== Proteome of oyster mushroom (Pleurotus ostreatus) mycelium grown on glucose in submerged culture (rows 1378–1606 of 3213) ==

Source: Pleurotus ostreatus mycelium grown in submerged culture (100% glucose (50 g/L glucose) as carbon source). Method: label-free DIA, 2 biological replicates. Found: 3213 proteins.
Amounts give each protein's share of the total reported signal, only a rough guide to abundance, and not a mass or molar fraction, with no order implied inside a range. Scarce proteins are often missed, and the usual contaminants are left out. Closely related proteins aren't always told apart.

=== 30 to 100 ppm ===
DyP1 (DyP-type peroxidase) [A0A067NHL8]
HIT2 (Bis(5'-adenosyl)-triphosphatase) [A0A067NW03]
OPT14 (OPT superfamily) [A0A067NYB4]
PLEOSDRAFT_1010145 (AIG1-type G domain-containing protein) [A0A067P0E3]
PLEOSDRAFT_1017509 (Ubiquitinyl hydrolase 1) [A0A067NGT0]
PLEOSDRAFT_1020527 (Leo1-like protein) [A0A067NSB1]
PLEOSDRAFT_1024841 (Putative_PNPOx domain-containing protein) [A0A067NGE7]
PLEOSDRAFT_1028079 (CP-type G domain-containing protein) [A0A067NLV9]
PLEOSDRAFT_1030956 (AA_permease domain-containing protein) [A0A067P1X6]
PLEOSDRAFT_1031760 (SEC7 domain-containing protein) [A0A067P170]
PLEOSDRAFT_1031902 (Mannosyl-oligosaccharide glucosidase) [A0A067PCI3]
PLEOSDRAFT_1032080 (Cytochrome P450) [A0A067P0P2]
PLEOSDRAFT_1032228 (SCD domain-containing protein) [A0A067P0N6]
PLEOSDRAFT_1033366 (Pyrroline-5-carboxylate reductase) [A0A067P9T8]
PLEOSDRAFT_1033378 (PKS_ER domain-containing protein) [A0A067PDC4]
PLEOSDRAFT_1033965 (54S ribosomal protein L31, mitochondrial) [A0A067P2S4]
PLEOSDRAFT_1034376 (FAD-binding FR-type domain-containing protein) [A0A067P8A9]
PLEOSDRAFT_1035364 (Malic enzyme) [A0A067NVS5]
PLEOSDRAFT_1036579 (Dihydrolipoamide acetyltransferase component of pyruvate dehydrogenase complex) [A0A067NT79]
PLEOSDRAFT_1036817 (PLC-like phosphodiesterase) [A0A067P3N1]
PLEOSDRAFT_1038017 (COP9 signalosome complex subunit 4) [A0A067NMY0]
PLEOSDRAFT_1038174 (Amino_oxidase domain-containing protein) [A0A067P0D9]
PLEOSDRAFT_1038658 (Vacuolar sorting protein VPS24) [A0A067NZ35]
PLEOSDRAFT_1039646 (Aldo/keto reductase) [A0A067NNG5]
PLEOSDRAFT_1040237 (Ribosomal protein L7/L12) [A0A067NZG0]
PLEOSDRAFT_1040256 (Peptidyl-prolyl cis-trans isomerase) [A0A067P1J9]
PLEOSDRAFT_1040703 (Adenosylmethionine decarboxylase) [A0A067NUS2]
PLEOSDRAFT_1040851 (Cytochrome b2, mitochondrial) [A0A067NMJ7]
PLEOSDRAFT_1041143 (BTB domain-containing protein) [A0A067NMQ6]
PLEOSDRAFT_1042954 (Dipeptidyl-peptidase V) [A0A067NHI5]
PLEOSDRAFT_1043063 (AIP3 domain-containing protein) [A0A067NTE0]
PLEOSDRAFT_1044473 (Acyl-CoA dehydrogenase) [A0A067NNR9]
PLEOSDRAFT_1044858 (Peptidylprolyl isomerase) [A0A067ND33]
PLEOSDRAFT_1045185 (Mediator of RNA polymerase II transcription subunit 6) [A0A067NG29]
PLEOSDRAFT_1045604 (Acetolactate synthase) [A0A067NGR0]
PLEOSDRAFT_1046510 (F-actin-capping protein subunit beta) [A0A067NJT4]
PLEOSDRAFT_1046786 (AB hydrolase-1 domain-containing protein) [A0A067NLD1]
PLEOSDRAFT_1047278 (RNase_PH domain-containing protein) [A0A067N9P6]
PLEOSDRAFT_1047295 (Lanosterol 14-alpha-demethylase) [A0A067NK18]
PLEOSDRAFT_1048324 (Ig-like domain-containing protein) [A0A067N7A2]
PLEOSDRAFT_1048574 (Lon protease homolog) [A0A067N7Q3]
PLEOSDRAFT_1048928 (Thioesterase family protein) [A0A067N5J3]
PLEOSDRAFT_1049340 (DUF1688-domain-containing protein) [A0A067NGK8]
PLEOSDRAFT_1050332 (Ribosomal protein S8) [A0A067N320]
PLEOSDRAFT_1050505 (Signal recognition particle, SRP19 subunit) [A0A067NE90]
PLEOSDRAFT_1051426 (Serine/threonine-protein kinase TOR) [A0A067NF03]
PLEOSDRAFT_1052087 (Serine/threonine-protein phosphatase 2A 56 kDa regulatory subunit) [A0A067P9Z9]
PLEOSDRAFT_1052189 (MaoC-like domain-containing protein) [A0A067P297]
PLEOSDRAFT_1052361 (Transcription elongation factor SPT6) [A0A067PC91]
PLEOSDRAFT_1053021 (Transket_pyr domain-containing protein) [A0A067NUF7]
PLEOSDRAFT_1053846 (Peroxisomal biogenesis factor 11) [A0A067P2M7]
PLEOSDRAFT_1054002 (Vesicular-fusion protein SEC17) [A0A067P4R1]
PLEOSDRAFT_1054079 (LCCL domain-containing protein) [A0A067NV95]
PLEOSDRAFT_1054570 (VASt domain-containing protein) [A0A067P523]
PLEOSDRAFT_1054864 (Metallophos domain-containing protein) [A0A067NM05]
PLEOSDRAFT_1054937 (Chitin synthase) [A0A067NZF4]
PLEOSDRAFT_1055486 (Charged multivesicular body protein 5) [A0A067P0U4]
PLEOSDRAFT_1055491 (Glycoside hydrolase family 17 protein) [A0A067NZB6]
PLEOSDRAFT_1057207 (Chitin deacetylase) [A0A067NF84]
PLEOSDRAFT_1058237 (Chitin synthase) [A0A067NDQ2]
PLEOSDRAFT_1059008 (Actin-related protein 2/3 complex subunit 5) [A0A067NI08]
PLEOSDRAFT_1059476 (FAD_binding_3 domain-containing protein) [A0A067N5K1]
PLEOSDRAFT_1060342 (Phosphoinositide phospholipase C) [A0A067NWU5]
PLEOSDRAFT_1060874 (Protein OS-9 homolog) [A0A067P1T9]
PLEOSDRAFT_1060887 (CDP-diacylglycerol--inositol 3-phosphatidyltransferase) [A0A067NYS6]
PLEOSDRAFT_1060916 (Fe2OG dioxygenase domain-containing protein) [A0A067PBJ0]
PLEOSDRAFT_1060984 (Oligosaccharyl transferase subunit ost3/OST6) [A0A067PBS1]
PLEOSDRAFT_1061246 (WD_REPEATS_REGION domain-containing protein) [A0A067P0A3]
PLEOSDRAFT_1061383 (HTH cro/C1-type domain-containing protein) [A0A067PBF8]
PLEOSDRAFT_1061475 (WD_REPEATS_REGION domain-containing protein) [A0A067PBV1]
PLEOSDRAFT_1061480 (Chord-domain-containing protein) [A0A067PDD9]
PLEOSDRAFT_1061882 (Glycosyltransferase family 24 protein) [A0A067P5W8]
PLEOSDRAFT_1061978 (N-acetyltransferase domain-containing protein) [A0A067NY54]
PLEOSDRAFT_1062068 (GOLD domain-containing protein) [A0A067NVR1]
PLEOSDRAFT_1062090 (2-deoxy-D-gluconate 3-dehydrogenase) [A0A067P6F2]
PLEOSDRAFT_1062194 (Tup_N domain-containing protein) [A0A067NVM7]
PLEOSDRAFT_1062364 (Nuclear pore protein) [A0A067NTD0]
PLEOSDRAFT_1063034 (Ig-like_bact domain-containing protein) [A0A067NT46]
PLEOSDRAFT_1063075 (Mitochondrial carrier) [A0A067NSW2]
PLEOSDRAFT_1064571 (Peptidase A1 domain-containing protein) [A0A067P0B2]
PLEOSDRAFT_1064731 (G-alpha-domain-containing protein) [A0A067NUX5]
PLEOSDRAFT_1064819 (Acetoacetate-CoA ligase) [A0A067NV45]
PLEOSDRAFT_1065976 (Kinase-like protein) [A0A067NFM9]
PLEOSDRAFT_1066023 (Dihydroorotate dehydrogenase (quinone), mitochondrial) [A0A067NFT2]
PLEOSDRAFT_1066187 (AAA domain-containing protein) [A0A067NTG5]
PLEOSDRAFT_1066270 (Actin-related protein) [A0A067NTN7]
PLEOSDRAFT_1068287 (Isomerase YbhE) [A0A067N619]
PLEOSDRAFT_1068809 (Serine/threonine-protein phosphatase) [A0A067NEF9]
PLEOSDRAFT_1068826 (RNA helicase) [A0A067NEH8]
PLEOSDRAFT_1068891 (Carn_acyltransf domain-containing protein) [A0A067N6Q5]
PLEOSDRAFT_1069239 (SHSP domain-containing protein) [A0A067NY84]
PLEOSDRAFT_1069349 (Dolichyl-phosphate-mannose--protein mannosyltransferase) [A0A067NYD8]
PLEOSDRAFT_1070265 (Eukaryotic translation initiation factor 4E class I) [A0A067NRQ9]
PLEOSDRAFT_1073446 (Adenylosuccinate synthetase) [A0A067NYI3]
PLEOSDRAFT_1073499 (eIF-2B GDP-GTP exchange factor subunit epsilon) [A0A067NZ53]
PLEOSDRAFT_1073828 (Glycoside hydrolase family 31 protein) [A0A067PB22]
PLEOSDRAFT_1073905 (Ribosomal_L18e/L15P domain-containing protein) [A0A067P392]
PLEOSDRAFT_1074149 (Actin cytoskeleton-regulatory complex protein PAN1) [A0A067PCH4]
PLEOSDRAFT_1074231 (Pdp3-interacting factor 1) [A0A067P5N3]
PLEOSDRAFT_1074958 (Fumarate hydratase) [A0A067NRH1]
PLEOSDRAFT_1075179 (Thiolase) [A0A067NSS4]
PLEOSDRAFT_1075342 (Sec1-like protein) [A0A067NTA1]
PLEOSDRAFT_1075361 (Bax inhibitor family protein) [A0A067NTD6]
PLEOSDRAFT_1075548 (RNA-binding domain-containing protein) [A0A067NWX3]
PLEOSDRAFT_1076282 (FAD-binding PCMH-type domain-containing protein) [A0A067NRD2]
PLEOSDRAFT_1077302 (Aldo_ket_red domain-containing protein) [A0A067NKN8]
PLEOSDRAFT_1077434 (UBX domain-containing protein) [A0A067NEN5]
PLEOSDRAFT_1077624 (Rho-GAP domain-containing protein) [A0A067NT58]
PLEOSDRAFT_1077825 (Mitochondrial import inner membrane translocase subunit TIM44) [A0A067NJA9]
PLEOSDRAFT_1078244 (Adhesion regulating molecule) [A0A067NQF8]
PLEOSDRAFT_1078660 (Nicotinate phosphoribosyltransferase) [A0A067NC97]
PLEOSDRAFT_1078816 (Carboxylic ester hydrolase) [A0A067NL60]
PLEOSDRAFT_1081377 (TENA_THI-4 domain-containing protein) [A0A067P6J0]
PLEOSDRAFT_1083674 (F-box domain-containing protein) [A0A067NIC2]
PLEOSDRAFT_1085165 (Nas2_N domain-containing protein) [A0A067NQ54]
PLEOSDRAFT_1086107 (PCI domain-containing protein) [A0A067N9H1]
PLEOSDRAFT_1086791 (Non-specific serine/threonine protein kinase) [A0A067NH86]
PLEOSDRAFT_1087559 (GPI-anchored domain-containing protein) [A0A067NXI3]
PLEOSDRAFT_1088417 (Maintenance of telomere capping protein 1) [A0A067P3S9]
PLEOSDRAFT_1088781 (Transmembrane protein) [A0A067NTQ9]
PLEOSDRAFT_1089194 (Thioredoxin-like_fold domain-containing protein) [A0A067NZN8]
PLEOSDRAFT_1089575 (NAD(P)-binding protein) [A0A067NJ31]
PLEOSDRAFT_1089691 (Aldo_ket_red domain-containing protein) [A0A067NKH2]
PLEOSDRAFT_1091974 (Protein-serine/threonine kinase) [A0A067P8D8]
PLEOSDRAFT_1092141 (Nudix hydrolase domain-containing protein) [A0A067P229]
PLEOSDRAFT_1092315 (Isopentenyl-diphosphate Delta-isomerase) [A0A067NV02]
PLEOSDRAFT_1092526 (RRM domain-containing protein) [A0A067NTN8]
PLEOSDRAFT_1092697 (Prolyl endopeptidase) [A0A067NZ10]
PLEOSDRAFT_1092784 (Single-stranded DNA-binding protein) [A0A067NLS3]
PLEOSDRAFT_1092853 (Dol-P-Man:Man(5)GlcNAc(2)-PP-Dol alpha-1,3-mannosyltransferase) [A0A067NMJ8]
PLEOSDRAFT_1092990 (Nicotinate-nucleotide pyrophosphorylase [carboxylating]) [A0A067NN13]
PLEOSDRAFT_1092999 (RCC1-like domain-containing protein) [A0A067NNK4]
PLEOSDRAFT_1093240 (GLTP domain-containing protein) [A0A067NTN6]
PLEOSDRAFT_1094555 (P-loop containing nucleoside triphosphate hydrolase protein) [A0A067N6K7]
PLEOSDRAFT_1094745 (NEDD8-activating enzyme E1 regulatory subunit) [A0A067NGA5]
PLEOSDRAFT_1094868 (Peptidase_M14 domain-containing protein) [A0A067NIA7]
PLEOSDRAFT_1095043 (F-actin-capping protein subunit alpha) [A0A067NFX8]
PLEOSDRAFT_1095044 (GOLD domain-containing protein) [A0A067NFZ0]
PLEOSDRAFT_1095211 (Thaumatin-like protein) [A0A067NXE1]
PLEOSDRAFT_1095325 (C2H2-type domain-containing protein) [A0A067P1M0]
PLEOSDRAFT_1095749 (Non-specific serine/threonine protein kinase) [A0A067P6D2]
PLEOSDRAFT_1095923 (Vacuolar protein 8) [A0A067P3G6]
PLEOSDRAFT_1095977 (V-type proton ATPase subunit C) [A0A067P3V9]
PLEOSDRAFT_1096328 (C2H2-type domain-containing protein) [A0A067NNF4]
PLEOSDRAFT_1096488 (DUF402 domain-containing protein) [A0A067NMC9]
PLEOSDRAFT_1097392 (Glycerol kinase) [A0A067NJD2]
PLEOSDRAFT_1097707 (W2 domain-containing protein) [A0A067NJX2]
PLEOSDRAFT_1097832 (SUN domain-containing protein) [A0A067NKZ8]
PLEOSDRAFT_1098006 (Glycoside hydrolase family 18 protein) [A0A067N7T7]
PLEOSDRAFT_1098892 (Isy1-domain-containing protein) [A0A067NYE5]
PLEOSDRAFT_1099184 (Abhydrolase_3 domain-containing protein) [A0A067PBF7]
PLEOSDRAFT_1101307 (4F5 domain-containing protein) [A0A067NQH9]
PLEOSDRAFT_1101374 (WD_REPEATS_REGION domain-containing protein) [A0A067NTR3]
PLEOSDRAFT_1101810 (Acetohydroxy-acid reductoisomerase) [A0A067NS10]
PLEOSDRAFT_1101897 (AB hydrolase-1 domain-containing protein) [A0A067P4W5]
PLEOSDRAFT_1102274 (DUF292-domain-containing protein) [A0A067P5Z7]
PLEOSDRAFT_1102733 (Alpha/beta-hydrolase) [A0A067NNV8]
PLEOSDRAFT_1103085 (Deoxyuridine 5'-triphosphate nucleotidohydrolase) [A0A067NY13]
PLEOSDRAFT_1103140 (RRM domain-containing protein) [A0A067NZQ3]
PLEOSDRAFT_1104326 (Carboxypeptidase) [A0A067NIF3]
PLEOSDRAFT_1104337 (U6 snRNA-associated Sm-like protein LSm2) [A0A067NKU9]
PLEOSDRAFT_1105254 (Glutathione S-transferase) [A0A067NRW7]
PLEOSDRAFT_1105557 (WD_REPEATS_REGION domain-containing protein) [A0A067NRD4]
PLEOSDRAFT_1105670 (SF3b1 domain-containing protein) [A0A067NT32]
PLEOSDRAFT_1107639 (Peroxisomal enoyl-CoA-hydratase) [A0A067NM90]
PLEOSDRAFT_1107944 (Carboxylic ester hydrolase) [A0A067NAF9]
PLEOSDRAFT_1109120 (Thioredoxin domain-containing protein) [A0A067N629]
PLEOSDRAFT_1109405 (H15 domain-containing protein) [A0A067N5Q0]
PLEOSDRAFT_1109456 (Mob1/phocein) [A0A067NE46]
PLEOSDRAFT_1110417 (Arrestin_C domain-containing protein) [A0A067PB66]
PLEOSDRAFT_1110594 (UFD1-domain-containing protein) [A0A067PC53]
PLEOSDRAFT_1110796 (Cell division control protein 42 homolog) [A0A067P1D2]
PLEOSDRAFT_1111105 (Alpha-galactosidase) [A0A067NVN8]
PLEOSDRAFT_1111687 (Riboflavin synthase) [A0A067NT81]
PLEOSDRAFT_1112037 (Actin cytoskeleton-regulatory complex protein SLA1) [A0A067NLN9]
PLEOSDRAFT_1112289 (N-acetyltransferase domain-containing protein) [A0A067P0R8]
PLEOSDRAFT_1112676 (Transcription regulator) [A0A067NIL3]
PLEOSDRAFT_1114081 (Dihydroneopterin aldolase) [A0A067N9N0]
PLEOSDRAFT_1114088 (Rhodanese domain-containing protein) [A0A067NHT3]
PLEOSDRAFT_1114103 (DUF3402 domain-containing protein) [A0A067N9T8]
PLEOSDRAFT_1114105 (RRM domain-containing protein) [A0A067N6S6]
PLEOSDRAFT_1114184 (Ornithine aminotransferase) [A0A067NK58]
PLEOSDRAFT_1114476 (AAA domain-containing protein) [A0A067NEA7]
PLEOSDRAFT_1114674 (Guanine nucleotide-binding protein alpha-3 subunit) [A0A067NF44]
PLEOSDRAFT_155664 (Amp dependent CoA ligase) [A0A067NSV3]
PLEOSDRAFT_159210 (Metal resistance protein YCF1) [A0A067NGC9]
PLEOSDRAFT_160139 (IgA peptidase M64-domain-containing protein) [A0A067NPD5]
PLEOSDRAFT_160378 (54S ribosomal protein L4, mitochondrial) [A0A067ND40]
PLEOSDRAFT_163473 (NAD(P)-binding protein) [A0A067N6I5]
PLEOSDRAFT_165816 (NAD(P)-binding protein) [A0A067NQ71]
PLEOSDRAFT_166538 (CAF1C_H4-bd domain-containing protein) [A0A067NTB6]
PLEOSDRAFT_169521 (Translocase) [A0A067NN25]
PLEOSDRAFT_170645 (DH domain-containing protein) [A0A067NKX9]
PLEOSDRAFT_171925 (FAD-binding PCMH-type domain-containing protein) [A0A067NEP8]
PLEOSDRAFT_172384 (Importin N-terminal domain-containing protein) [A0A067NZT9]
PLEOSDRAFT_173083 (Nucleoporin) [A0A067P4T2]
PLEOSDRAFT_174681 (Protein kinase domain-containing protein) [A0A067N710]
PLEOSDRAFT_174877 (COP9 signalosome complex subunit 3) [A0A067N2Z1]
PLEOSDRAFT_176268 (HECT-type E3 ubiquitin transferase) [A0A067NMB1]
PLEOSDRAFT_21200 (TMP-TENI domain-containing protein) [A0A067PDJ3]
PLEOSDRAFT_25423 (DRBM domain-containing protein) [A0A067NVS4]
PLEOSDRAFT_26417 (Thymidylate synthase) [A0A067NNI2]
PLEOSDRAFT_29772 (CMD domain-containing protein) [A0A067NLC9]
PLEOSDRAFT_34426 (Non-specific serine/threonine protein kinase) [A0A067NHP9]
PLEOSDRAFT_36027 (Oxysterol-binding protein) [A0A067N3S8]
PLEOSDRAFT_36220 (Alpha-aminoadipate reductase) [A0A067N573]
PLEOSDRAFT_37915 (Abhydrolase_3 domain-containing protein) [A0A067P5Q4]
PLEOSDRAFT_38836 (Mitogen-activated protein kinase) [A0A067NTZ1]
PLEOSDRAFT_44554 (Piwi-domain-containing protein) [A0A067NQW5]
PLEOSDRAFT_45648 (CBM_19 domain-containing protein) [A0A067NIA4]
PLEOSDRAFT_46057 (NudC domain-containing protein 1) [A0A067NP08]
PLEOSDRAFT_48409 (Methionine aminopeptidase) [A0A067PBL8]
PLEOSDRAFT_48835 (Structural maintenance of chromosomes protein) [A0A067NXH5]
PLEOSDRAFT_49069 (DNA-directed RNA polymerase subunit) [A0A067NZP5]
PLEOSDRAFT_49535 (MRP-S28 domain-containing protein) [A0A067NV69]
PLEOSDRAFT_49790 (39S ribosomal protein L40, mitochondrial) [A0A067NTM4]
PLEOSDRAFT_50674 (Signal recognition particle subunit SRP72) [A0A067NK78]
PLEOSDRAFT_50812 (Glycoside hydrolase family 18 protein) [A0A067NX24]
PLEOSDRAFT_51869 (Poly(A)-specific ribonuclease) [A0A067NBW4]
PLEOSDRAFT_51893 (MSP domain-containing protein) [A0A067NC16]
PLEOSDRAFT_52030 (GPP34-domain-containing protein) [A0A067NFY0]
PLEOSDRAFT_60689 (Striatin domain-containing protein) [A0A067P084]
PLEOSDRAFT_60840 (Peptidyl-prolyl cis-trans isomerase) [A0A067P1F7]
PLEOSDRAFT_61286 (MOSC domain-containing protein) [A0A067P4Q2]
PLEOSDRAFT_61523 (C-8 sterol isomerase) [A0A067P0Z7]
PLEOSDRAFT_62084 (FAD-binding PCMH-type domain-containing protein) [A0A067NAS7]
PLEOSDRAFT_62175 (Small RNA 2'-O-methyltransferase) [A0A067N998]
SEY1 (Protein SEY1) [A0A067NI10]
VP3 (Peroxidase) [A0A067NKY1]